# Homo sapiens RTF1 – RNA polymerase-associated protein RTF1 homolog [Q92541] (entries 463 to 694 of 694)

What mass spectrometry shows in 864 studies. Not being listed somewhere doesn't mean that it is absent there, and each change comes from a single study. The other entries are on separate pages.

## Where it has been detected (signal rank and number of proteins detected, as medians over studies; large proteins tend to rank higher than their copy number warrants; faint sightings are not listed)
keratinocytes [no. 2600 of 4300 (3 studies, 2100 to 2800)]
breast tumor [no. 2700 of 4600 (5 studies, 1600 to 3900)]
HFF-1 cells (Homo sapiens with Human betaherpesvirus 5) [no. 2800 of 5100 (1 study)]
HPAF-II cells [no. 2800 of 4900 (1 study)]
dermal lymphatic endothelial cells [no. 2700 of 4600 (1 study)]
RPE1 cells [no. 2900 of 5100 (2 studies, 2700 to 3000)]
blood neutrophils [no. 2700 of 4400 (4 studies, 2500 to 2700)]
choroid plexus organoids [no. 3200 of 6300 (1 study)]
HPNE cells [no. 2800 of 4900 (1 study)]
transplanted colon organoids [no. 2800 of 4700 (1 study)]
liver metastasis [no. 3400 of 7000 (1 study)]
HEK293T cells (Homo sapiens with Severe acute respiratory syndrome coronavirus 2) [no. 3000 of 5200 (1 study)]
ovarian carcinoma [no. 2700 of 4400 (1 study)]
enteroids [no. 3300 of 6300 (1 study)]
patient-derived glioblastoma cells [no. 2700 of 4100 (1 study)]
MDA-MB-415 cells [no. 2600 of 4000 (1 study)]
liver [no. 3400 of 6600 (4 studies, 3000 to 3800)]
monocyte-derived mature dendritic cells [no. 2600 of 3800 (1 study)]
cholangiocytes [no. 3600 of 7500 (1 study)]
exocrine pancreas [no. 3500 of 6700 (1 study)]
HUVEC-CS cells [no. 3200 of 5900 (1 study)]
coronary artery smooth muscle cells [no. 2700 of 4000 (1 study)]
Calu-3 cells [no. 3700 of 7400 (2 studies, 3200 to 4100)]
SK-N-BE(2)-C cells [no. 2900 of 4700 (1 study)]
meibomian gland carcinoma cells [no. 2600 of 3800 (1 study)]
differentiated neural progenitor cells [no. 3300 of 5900 (1 study)]
N/TERT keratinocytes [no. 2900 of 4700 (1 study)]
kidney tubulointerstitium [no. 3500 of 6800 (1 study)]
vertebra [no. 3300 of 5700 (1 study)]
HepAD38 cells [no. 2900 of 4400 (1 study)]
glioblastoma cells [no. 3700 of 7200 (3 studies, 820 to 4200)]
articular chondrocytes [no. 3700 of 7200 (1 study)]
iPSC-derived astrocytes [no. 3600 of 6900 (3 studies, 2300 to 3800)]
limbal epithelial stem cells [no. 2800 of 4100 (1 study)]
RCC4 cells [no. 3500 of 6300 (1 study)]
bladder cancer cell lines [no. 3100 of 4900 (1 study)]
proximal tubular epithelial cells [no. 3600 of 6400 (1 study)]
synovial membrane [no. 3700 of 7000 (1 study)]
melanoma [no. 3900 of 7400 (2 studies, 3500 to 4300)]
SCaBER cells [no. 3300 of 5400 (1 study)]
Capan-2 cells [no. 3200 of 4900 (1 study)]
induced hepatocytes [no. 3500 of 5900 (1 study)]
thoracic aorta [no. 3800 of 6800 (1 study)]
colon [no. 3100 of 4400 (3 studies, 2700 to 4100)]
pancreatic islets [no. 3800 of 6900 (1 study)]
pancreatic tumor [no. 4200 of 8200 (2 studies, 3200 to 5200)]
monocyte-derived macrophages [no. 3500 of 5800 (4 studies, 3300 to 4000)]
esophagus [no. 3600 of 5900 (2 studies, 3500 to 3700)]
kidney [no. 3700 of 6400 (1 study)]
iPSC-derived midbrain dopaminergic neurons [no. 3900 of 6800 (2 studies, 3300 to 4400)]
cardiac organoids [no. 3800 of 6600 (1 study)]
microglia [no. 4000 of 7200 (1 study)]
LGG275 astrocytoma cells [no. 3500 of 5300 (1 study)]
OV81.2 cells [no. 4100 of 7200 (1 study)]
metastatic pancreatic ductal adenocarcinoma tumor [no. 4000 of 7000 (1 study)]
prefrontal cortex [no. 4500 of 8500 (1 study)]
NCI-H660 cells [no. 4800 of 9500 (1 study)]
H4 cells [no. 3500 of 5100 (1 study)]
skin [no. 3600 of 5400 (1 study)]
pleura [no. 3800 of 5500 (1 study)]
intestinal organoid monolayers (Homo sapiens with microbial community) [no. 4000 of 6300 (1 study)]
intestinal epithelial cell monolayers [no. 3800 of 5500 (1 study)]
A549-ACE2 cells (Homo sapiens with Severe acute respiratory syndrome-related coronavirus) [no. 3900 of 5700 (1 study)]
colon goblet cells [no. 4300 of 6800 (1 study)]
2-cell embryo [no. 4100 of 6100 (1 study)]
iPSC-derived endothelial cells [no. 4400 of 6700 (1 study)]
organotypic epidermis [no. 4600 of 6700 (1 study)]
jejunal enteroids [no. 4700 of 6700 (1 study)]
skin organoid epidermis [no. 4900 of 7100 (1 study)]

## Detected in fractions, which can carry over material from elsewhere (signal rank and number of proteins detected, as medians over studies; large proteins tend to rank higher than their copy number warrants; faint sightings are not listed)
KU812 cells, RNA-binding proteome [no. 140 of 1400 (1 study)]
Huh7 cells, cytoplasm [no. 370 of 5700 (1 study)]
HEK293T cells, gel filtration complex fractions [no. 410 of 1500 (1 study)]
K562 cells, NP-40-soluble fraction [no. 780 of 5400 (1 study)]
fibroblasts, cytosol (Homo sapiens with Murine respirovirus) [no. 910 of 5900 (1 study)]
fibroblasts, cytosol [no. 990 of 6100 (1 study)]
U2OS cells, nucleus [no. 770 of 3100 (1 study)]
SU-DHL-5 cells, chromatin [no. 860 of 3400 (1 study)]
plasma cells, cell surface [no. 990 of 3500 (1 study)]
HEK293F cells, nucleus [no. 1200 of 5100 (1 study)]
fibroblasts, nucleus [no. 1500 of 6600 (1 study)]
naive pluripotent stem cells, chromatin [no. 1500 of 5600 (1 study)]
fibroblasts, nucleus (Homo sapiens with Murine respirovirus) [no. 1700 of 6600 (1 study)]

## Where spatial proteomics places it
cytosol (UniProt gives nucleus and nucleoplasm) [U2OS cells, Flp-In 293 cells, HEK293 cells, SGBS adipocytes, CFBE41o- cells, A549 cells]
nucleus [NCI-H1568 cells, NCI-H1975 cells, NCI-H2009 cells, NCI-H727 cells, SGBS preadipocytes, iNeurons]

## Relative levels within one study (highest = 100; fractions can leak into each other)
HCC1954 cells 100, HCC1187 cells 91, SK-BR-3 cells 83, MCF7 cells 78, down to BT-549 cells 57
embryoid bodies 100, induced pluripotent stem cells 81, foreskin fibroblasts 58
RS4;11 cells 100, U-937 cells 90, SIG-M5 cells 83, KG-1a cells 83, down to HL-60 cells 25
skull 100, vertebra 90, pelvis 47
PH5CH hepatocytes 100, HuH-1 cells 71, Hep3B cells 69, PLC/PRF/5 cells 58, down to HuH-6 cells 38
MIA PaCa-2 cells 100, PANC-1 cells 81, HPAC cells 49, SW1990 cells 48, down to AsPC-1 cells 41
PH5CM-LTb1 cells 100, PH5CH-LTm cells 98, PH5CH cells 76, HuH-1 cells 54, down to Huh-6 cells 29
A2780 cells 100, IGROV1 cells 99, CaOV3 cells 99, NIH:OVCAR-3 cells 95, down to JHOC-5 cells 36
fractions of HEK293T cells: whole 100, microsomes 51, SEC61b-positive ER membrane vesicles 48
fractions of MDA-MB-231 cells: small extracellular vesicles 100, large extracellular vesicles 39, blebbisomes 19, motile vesicles 13

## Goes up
human A549 lung carcinoma cells; PRDX6 knockdown vs control siRNA: 3.8-fold (n=3)
surgically resected breast tissue from patients with triple-negative breast cancer; triple-negative breast tumor vs matched adjacent non-tumor tissue: 1.7-fold (n=9)
human EW-7 Ewing sarcoma cells with doxycycline-inducible EWSR1-FLI1 shRNA; doxycycline-induced EWSR1-FLI1 knockdown vs untreated: 1.6-fold (n=3)
microdissected parenchymal regions of pancreas from pancreatic ductal adenocarcinoma patients; neoplastic parenchyma vs histologically healthy acinar parenchyma: 1.9-fold (n=9)
human HCT116 colon cancer cells; 40 µM berberine vs DMSO control: 2.1-fold (n=3, technical repeats)
hepatic progenitor cells (day 9 of differentiation) derived from human embryonic stem cells; HNF4A DNA-binding domain deletion vs wild type, at day 9: 2.1-fold (n=4)
hepatic progenitor cells (day 9 of differentiation) derived from human embryonic stem cells; HNF4A SUMO consensus motif mutant (K365R, D367A) vs wild type, at day 9: 1.6-fold (n=4)
human HT-29 colorectal adenocarcinoma cells; 25 µM mitragynine (24 h) vs DMSO vehicle: 1.9-fold (n=5)
human induced pluripotent stem cells 201B7 vs human dermal fibroblasts HDF1388 in culture; iPSC 201B7 vs parental dermal fibroblasts: 1.9-fold (n=3)
liver tissue from patients with hepatocellular carcinoma; hepatocellular carcinoma tumor vs adjacent non-tumor tissue: 2.5-fold (n=124)
early-stage non-small cell lung cancer tumours; large cell neuroendocrine carcinoma vs adenocarcinoma: 1.4-fold (n=10)
human PaTu-8902 pancreatic cancer cells; 5 uM brequinar (7 days) vs DMSO: 1.6-fold (n=3)
human RD embryonal rhabdomyosarcoma cells; STAU1 knockdown vs control: 1.6-fold (n=3)
human SUM159 breast cancer cells; MZ1-resistant vs parental: 1.6-fold (n=4)
culture supernatant of human THP-1 cells; TNF plus cycloheximide (24 h) vs before treatment: quantified only in 24 h (n=4)
primary human umbilical vein endothelial cells (HUVEC); 1 mM glyoxal (48 h) vs untreated: 1.6-fold (n=4)
tissue-engineered human veins; reconditioning with whole blood vs decellularized: 1.4-fold (n=15)

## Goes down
human 1BR3-hTERT immortalized fibroblasts; 6 Gy irradiation (48 h) vs untreated, in PBRM1 knockout cells: 1.5-fold (n=2)
10-week cortical organoids differentiated from human induced pluripotent stem cells vs human induced pluripotent stem cells (UCLiOO017-A-1 line); cortical organoids (IDMA medium) vs undifferentiated iPSCs: 2.1-fold (n=3)
10-week cortical organoids differentiated from human induced pluripotent stem cells vs human induced pluripotent stem cells (UCLiOO017-A-1 line); cortical organoids (BrainPhys medium) vs undifferentiated iPSCs: 5.4-fold (n=3)
normal human dermal fibroblasts cultured in vitro; conversion into adipocyte-like cells vs non-converted fibroblasts: 3.5-fold (n=6)
human neocortex-derived neuroepithelial stem cell cultures; 60 days of differentiation vs undifferentiated stem cells: 4.2-fold (n=3)
human neocortex-derived neuroepithelial stem cell cultures; 90 days of differentiation vs undifferentiated stem cells: 2-fold (n=3)
human neocortex-derived neuroepithelial stem cell cultures; 120 days of differentiation vs undifferentiated stem cells: 2.4-fold (n=2)
human HCCLM3 hepatocellular carcinoma cells; TGFB1 (10 ng/mL, 48 h) vs untreated: 1.5-fold (n=3)
human induced pluripotent stem cells undergoing hepatogenic differentiation; day 12 of hepatogenic differentiation vs day 0 undifferentiated: 1.6-fold (n=4)
human induced pluripotent stem cells undergoing hepatogenic differentiation; day 12 of HC3X differentiation vs day 0 undifferentiated: 2-fold (n=4)
human induced pluripotent stem cells undergoing hepatogenic differentiation; day 20 of HC3X differentiation vs day 0 undifferentiated: 2.7-fold (n=4)
human HMC3 microglial cells; narciclasine (24 h) vs DMSO: 1.7-fold (n=3)
human imBMEP-A immortalized bone marrow erythroid progenitor cells; day 7 vs day 0 of differentiation: 2.9-fold (n=8)
NP-40-soluble fraction of human IMR90 lung fibroblasts; replicative senescent vs proliferative, both ATP-supplemented: 1.5-fold (n=4)
proliferative early-passage human IMR90 lung fibroblasts; Inflachromene (5 days) vs untreated: 1.7-fold (n=3)
human hiPSC-derived Ngn2-induced neurons vs human hiPSCs; Ngn2-induced neurons (18 days) vs hiPSCs: 1.9-fold (n=2)
H9 human embryonic stem cells differentiating into induced neurons by NGN2 induction; day 1 vs day 0 of neuronal differentiation: 1.4-fold (n=2)
H9 human embryonic stem cells differentiating into induced neurons by NGN2 induction; day 8 vs day 0 of neuronal differentiation: 1.4-fold (n=2)
H9 human embryonic stem cells differentiating into induced neurons by NGN2 induction; day 10 vs day 0 of neuronal differentiation: 1.6-fold (n=2)
day-12 induced neurons derived from human H9 embryonic stem cells; ATG12 knockout vs wild type: 1.5-fold (n=3)
human iPSC-derived NGN2-induced glial-free excitatory neurons (igNeurons) differentiated from iPSCs; day 40 neurons vs undifferentiated iPSCs: 1.5-fold (n=3)
human iPSC-derived cells carrying doxycycline-inducible NGN2, cultured feeder-free; day 7 of neuronal induction vs undifferentiated iPSCs: 1.5-fold (n=3)
human iPSC-derived cells carrying doxycycline-inducible NGN2, cultured feeder-free; day 14 of neuronal induction vs undifferentiated iPSCs: 1.8-fold (n=3)
human iPSC-derived cardiomyocytes; day 60 vs day 5 of maturation, wild type: 2.3-fold (n=3)
human iPSC-derived cardiomyocytes; day 60 vs day 5 of maturation, cTnC D65A mutant: 9.4-fold (n=3)
human KOLF2.1J iPSCs differentiated into neurons in culture; day 21 of neuronal differentiation vs undifferentiated iPSCs: 1.6-fold (n=5)
human KOLF2.1J iPSCs differentiated into neurons in culture; day 28 of neuronal differentiation vs undifferentiated iPSCs: 1.7-fold (n=5)
human NGN3-inducible iPSC-derived neurons (NGN3m line) differentiated in culture; day 5 vs day 0 of doxycycline-induced NGN3 differentiation: 2.9-fold (n=3)
human NGN3-inducible iPSC-derived neurons (NGN3m line) differentiated in culture; day 5 vs day 3 of doxycycline-induced NGN3 differentiation: 3.5-fold (n=3)
human Ff-I01 iPSCs differentiated into hepatocyte-like cells in 2D culture; day 4 of differentiation vs day 0 iPSCs: 1.3-fold (n=2)
human Ff-I01 iPSCs differentiated into hepatocyte-like cells in 2D culture; day 13 of differentiation vs day 0 iPSCs: 2-fold (n=3)
human Ff-I01 iPSCs differentiated into hepatocyte-like cells in 2D culture; day 17 of differentiation vs day 0 iPSCs: 5.6-fold (n=2)
human Ff-I01 iPSCs differentiated into hepatocyte-like cells in 2D culture; day 21 of differentiation vs day 0 iPSCs: 4.1-fold (n=3)
human K562 chronic myeloid leukemia cells and their imatinib-resistant derivative ImR; imatinib-resistant ImR vs parental K562, both drug-free: 1.5-fold (n=4)
human MCF-7 breast cancer cells; FGF2 (24 h) vs control: 1.5-fold (n=3)
human MDA-MB-231 breast cancer cells; palbociclib (7 days) vs DMSO, in serum-containing medium: 1.7-fold (n=2)
human MDA-MB-231 breast cancer cells; palbociclib (7 days) vs DMSO, serum-free medium for the last 24 h: 1.6-fold (n=3)
pancreatic cells differentiated in vitro from human embryonic stem cell line HUES8; day 59 duct-like organoids vs day 13 pancreatic progenitors: 1.3-fold (n=3)
human PC-3 prostate cancer cells; long-term zinc treatment vs untreated: 1.6-fold (n=3)
human ReNcell neural stem cells differentiated into neurons; day 8 vs day 0 of neuronal induction, 2D culture: 1.5-fold (n=2)
human ReNcell neural stem cells differentiated into neurons; day 18 vs day 0 of neuronal induction, 2D culture: 1.6-fold (n=2)
human ReNcell neural stem cells differentiated into neurons; day 18 vs day 0 of neuronal induction, 3D culture: 1.8-fold (n=2)
human SH-SY5Y neuroblastoma cells; FT671 vs DMSO, undifferentiated: 1.5-fold (n=3)
human SH-SY5Y neuroblastoma cells; retinoic acid in 10% FBS for 6 days vs undifferentiated: 2.7-fold (n=3)
human SH-SY5Y neuroblastoma cells; retinoic acid then retinoic acid plus TPA in 10% FBS for 6 days vs undifferentiated: 2.6-fold (n=3)
human SH-SY5Y neuroblastoma cells; retinoic acid in 3% FBS for 6 days vs undifferentiated: 1.8-fold (n=3)
human SH-SY5Y neuroblastoma cells; retinoic acid then retinoic acid plus TPA in 3% FBS for 6 days vs undifferentiated: 1.8-fold (n=3)
PMA-differentiated human THP-1 macrophages vs human THP-1 cells; PMA-differentiated M0 macrophages vs undifferentiated THP-1 monocytes: 1.7-fold (n=3)
human U937 promonocytic cells; DON vs untreated: 1.4-fold (n=3)
human U937 promonocytic cells; DON plus prostratin vs untreated: 1.5-fold (n=3)

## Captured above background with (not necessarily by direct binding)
anti-HA pull-downs from human A549 cells expressing HA-tagged viral proteins; HA-SARS-CoV NSP6 pull-down vs control pull-down: quantified only in SARS NSP6 (n=4)
streptavidin pull-downs of biotinylated proteins from human A549 cells expressing BRD9-TurboID vs streptavidin pull-downs of biotinylated proteins from human A549 cells expressing mCherry-TurboID; BRD9-TurboID vs mCherry-TurboID control: 2.2-fold (n=3)
His-tag pull-downs from cultured human cells; His-VAPA pull-down vs His-GFP alone: 6.1-fold (n=4)
anti-FLAG pull-downs from human DU145 cells; SpCas9-Flag pull-down vs negative control pull-down: quantified only in SpCas9-Flag (n=3)
proximity-labelled proteins in human Flp-In T-REx 293 UPF3B knockout cells; TurboID-UPF3B wild type vs TurboID control: quantified only in UPF3B wild type (n=3)
streptavidin pull-downs of biotinylated proteins from human HEK293 Flp-In T-REx cells expressing FLAG-TurboID constructs; full-length RNPS1-TurboID vs NLS-TurboID control: 3.6-fold (n=4)
streptavidin pull-downs of biotinylated proteins from human HEK293 Flp-In T-REx cells expressing Myc-UltraID constructs; full-length RNPS1-UltraID vs NLS-UltraID control: quantified only in RNPS1 full-length (n=4)
streptavidin pull-downs from human HEK293 cells; EHMT2-BirA*Flag pull-down vs BirA*Flag alone: 10-fold (n=3)
streptavidin pull-downs from human HEK293 cells; BirA*Flag-tLT330 pull-down vs BirA*Flag alone: 4.8-fold (n=3)
streptavidin pull-downs from human HEK293 cells; tLT330-BirA*Flag pull-down vs BirA*Flag alone: 3.5-fold (n=3)
GFP-Trap pull-downs from nuclear-enriched extracts of human HEK293 Flp-In T-REx cells; eGFP-FAN1 pull-down vs parental cells without GFP-FAN1: 2.6-fold (n=4)
Strep-Tactin pull-downs from human HEK293T cell lysate; H1.2 pull-down vs empty beads: quantified only in H1.2 (n=3)
human 293T cells; organic solvent extraction of cross-linked nucleic acid-protein complexes vs total cell lysate: 3.6-fold (n=3)
BioID proximity-labeling samples from human HEK293T cells; DDX21 wild-type BioID vs GFP BioID control: 4.6-fold (n=3)
anti-GFP chromatin pull-downs from human HEK293T cells with doxycycline-induced GFP-tagged protein; ZBTB11-GFP pull-down vs GFP alone: quantified only in ZBTB11-GFP (n=2)
BioID streptavidin pull-downs from human HEK293T cells; TRMT112-BirA* pull-down vs eGFP-BirA*: 2.6-fold (n=5)
native mononucleosome chromatin immunoprecipitates from human HEK293T cells; VPS72 antibody IP vs GFP antibody IP: quantified only in VPS72 IP (n=2)
His6-tagged bait pull-downs on m-IMAC columns from human MCF-7 cell lysate; His6-Max pull-down vs His6-GFP control pull-down: 5.3-fold (n=3, technical repeats)
streptavidin pull-downs of biotinylated proteins from human MRC-5/hTERT lung fibroblasts expressing TurboID fusions; IRF9-TurboID vs TurboID-GFP, both with IFN-α2 for 20 min: 7.7-fold (n=3)
anti-CHD1 RIME pull-downs of cross-linked chromatin from human prostate cancer cells vs anti-IgG RIME pull-downs of cross-linked chromatin from human prostate cancer cells; CHD1 pull-down vs IgG control: quantified only in CHD1 IP (n=2)
streptavidin pull-downs of biotinylated proteins from human RPE1 cells stably expressing mCherry-p62; miniTurbo-mCherry-p62 proximity labelling vs mCherry-p62 without miniTurbo: 2.6-fold (n=4)
BioID proximity-labelled proteins from human T-REx HEK293 cells; NS5 BioID vs negative control: 4.5-fold (n=4)
streptavidin pull-downs from human U2OS Flp-In T-REx cells expressing TurboID fusions, induced with tetracycline for 24 h; TurboID-TAp53β pull-down vs TurboID alone: quantified only in TAp53β (n=3)
streptavidin pull-downs from human U2OS Flp-In T-REx cells expressing TurboID fusions, induced with tetracycline for 24 h; TurboID-Δ133p53α pull-down vs TurboID alone: quantified only in Δ133p53α (n=3)
streptavidin pull-downs from human U2OS Flp-In T-REx cells expressing TurboID fusions, induced with tetracycline for 24 h; TurboID-Δ133p53β pull-down vs TurboID alone: quantified only in Δ133p53β (n=3)
streptavidin pull-downs from human U2OS Flp-In T-REx cells expressing TurboID fusions, induced with tetracycline for 24 h; TurboID-Δ40p53α pull-down vs TurboID alone: quantified only in Δ40p53α (n=3)

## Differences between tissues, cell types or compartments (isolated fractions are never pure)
Homo sapiens; fibroblasts vs iPSCs: 1.4-fold lower (n=3)
Homo sapiens; foreskin fibroblasts vs H9 embryonic stem cells: 1.4-fold lower (n=3)
Homo sapiens; foreskin fibroblasts vs HS980 embryonic stem cells: 1.5-fold lower (n=3)
Homo sapiens; HCT116 vs HCT15 cells, both with BSA vehicle: 2.1-fold lower (n=6)
Homo sapiens HEK293F cells; nuclear fraction vs cytoplasmic fraction: 4.6-fold higher (n=4)
human HEK293T cells expressing cleavable epitope-tagged SEC61b; microsomes vs cell lysate: 2-fold lower (n=3)
Homo sapiens; HepG2 cells vs PH5CH hepatocytes: 1.9-fold lower (n=3)
Homo sapiens; HLE cells vs PH5CH hepatocytes: 2.1-fold lower (n=3)
Homo sapiens iPSC-derived cortical neurons; neurites vs somata, wild-type ZNF804A: 1.8-fold lower (n=5)
Homo sapiens; KURAMOCHI vs NIHOVCAR3 cells: 1.9-fold lower (n=6)
Homo sapiens; KURAMOCHI vs CAOV3 cells: 1.9-fold lower (n=6)
sorted cells of the IDH1-mutant astrocytoma-derived line LGG275 after growth factor withdrawal; CD44-negative GLAST-negative oligodendrocyte-like cells vs CD44-positive GLAST-positive astrocyte-like cells: 1.9-fold higher (n=3)
extracellular vesicles from human MDA-MB-231 breast cancer cells; MoVes vs small EVs: 7.7-fold lower (n=3)
human neural stem cells; nucleus vs whole cell input: 1.7-fold higher (n=4)
human neural stem cells; nucleus vs cytosol: 1.8-fold higher (n=4)
Homo sapiens; skull vs pelvis: 2.1-fold higher (n=15)

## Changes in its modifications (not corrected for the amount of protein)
K660 acetylation (Q92541): human HAP1 cells; HDAC3 knockout with catalytically inactive HDAC3 vs wild type: 1.8-fold lower (n=3)
S313 phosphorylation (Q92541): human MIA PaCa-2 pancreatic cancer cells; MRTX1257 (24 h) vs DMSO: 1.5-fold higher (n=4)
S313 phosphorylation (Q92541): human MM.1S multiple myeloma cells; 18 nM carfilzomib (24 h) vs DMSO: 6.9-fold higher (n=3)
S650 phosphorylation (Q92541): human HaCaT cells; 10% serum (10 min) vs untreated: 13-fold higher (n=4)
S650 phosphorylation (Q92541): human Jurkat T cells; activation for 6 h vs unstimulated: 2.7-fold lower (n=3)
S650 phosphorylation (Q92541): human Jurkat T cells; activation for 18 h vs unstimulated: 2.3-fold lower (n=3)
S650 phosphorylation (Q92541): mononuclear cells from acute myeloid leukemia patient blood, snap-frozen; overnight delay vs direct processing, both snap-frozen: quantified only in overnight, snap-frozen (n=2)
S650 phosphorylation (Q92541): human RPE-1 retinal pigment epithelial cells; kinase-dead DYRK1A(K188R)-SFB vs wild-type DYRK1A-SFB overexpression: 2.7-fold higher (n=4)
S675 phosphorylation (Q92541): human ML-1 cells; 10% serum (10 min) vs untreated: 4.5-fold higher (n=4)
S697 phosphorylation (Q92541): human BE(2)-C MYCN-amplified neuroblastoma cells; vincristine vs untreated: 3.4-fold higher (n=3)
S697 phosphorylation (Q92541): human BL-2 Burkitt lymphoma cells; 30 min anti-IgM stimulation vs unstimulated, both with DMSO solvent: 1.7-fold lower (n=2)
S697 phosphorylation (Q92541): human BT-474 cells; 10% serum (10 min) vs untreated: 1.6-fold higher (n=4)
S697 phosphorylation (Q92541): human cardiac myocytes (HCM) in culture; 10% serum (10 min) vs untreated: 4.3-fold higher (n=4)
S697 phosphorylation (Q92541): mononuclear cells from acute myeloid leukemia patient blood, snap-frozen; overnight delay vs direct processing, both snap-frozen: 2.8-fold higher (n=2)
S697 phosphorylation (Q92541): human PANC-1 pancreatic carcinoma cells; vvDD-IL2 vaccinia virus infection vs mock: 1.6-fold lower (n=4)
S697 phosphorylation (Q92541): human retinal pigment epithelial cells; USP7 inhibitor (2 h) vs untreated: 1.5-fold higher (n=3)
S697 phosphorylation (Q92541): human retinal pigment epithelial cells; USP7 inhibitor (4 h) vs untreated: 1.5-fold higher (n=2)
S697 phosphorylation (Q92541): human retinal pigment epithelial cells; okadaic acid vs untreated: 3.3-fold higher (n=3)
S697 phosphorylation (Q92541): human skin-derived mast cells cultured from skin; SCF (8 min) vs untreated: quantified only in SCF 8 min (n=3)
S697 phosphorylation (Q92541): human skin-derived mast cells cultured from skin; SCF (30 min) vs untreated: quantified only in SCF 30 min (n=3)
S697 phosphorylation (Q92541): human skin-derived mast cells cultured from foreskin tissue; SCF (8 min) vs untreated: quantified only in SCF 8 min (n=3)
S697 phosphorylation (Q92541): human skin-derived mast cells cultured from foreskin tissue; SCF (30 min) vs untreated: quantified only in SCF 30 min (n=3)
S697 phosphorylation (Q92541): human SW-480 colorectal adenocarcinoma cells; LB-100 (4 µM, 12 h) vs untreated: 3.6-fold higher (n=4)
S697 phosphorylation (Q92541): human U251 glioblastoma cells; 10 µM ALGERNON (72 h) vs untreated: 2-fold higher (n=4)
S77 phosphorylation (Q92541): human BL-2 Burkitt lymphoma cells; 30 min anti-IgM stimulation vs unstimulated, both with DMSO solvent: 2.1-fold higher (n=2)
S79 phosphorylation (Q92541): human pluripotent stem cells differentiating into cerebral organoids; 4 days vs 0 min of differentiation: 2.5-fold higher (n=4)
S79 phosphorylation (Q92541): human pluripotent stem cells differentiating into cerebral organoids; 8 days vs 0 min of differentiation: 2.1-fold higher (n=4)
Y703 phosphorylation (Q92541): human retinal pigment epithelial cells; USP7 inhibitor (2 h) vs untreated: 1.3-fold higher (n=3)
Y703 phosphorylation (Q92541): human retinal pigment epithelial cells; okadaic acid vs untreated: 5-fold higher (n=3)